**LOC101123553, procollagen-proline 4-dioxygenase, Ovis aries [A0A6P3ECP2]**

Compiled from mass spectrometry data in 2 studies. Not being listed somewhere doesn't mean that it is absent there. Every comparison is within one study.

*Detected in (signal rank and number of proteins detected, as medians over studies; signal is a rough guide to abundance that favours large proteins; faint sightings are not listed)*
- lymphatic muscle cells	no. 140 of 770 (1 study)

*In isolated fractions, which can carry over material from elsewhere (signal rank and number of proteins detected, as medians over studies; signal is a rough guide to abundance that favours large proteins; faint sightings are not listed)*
- amniotic epithelial cells, culture medium	no. 570 of 2400 (1 study)
- amniotic epithelial cells, microvesicle-depleted culture medium	no. 580 of 2100 (1 study)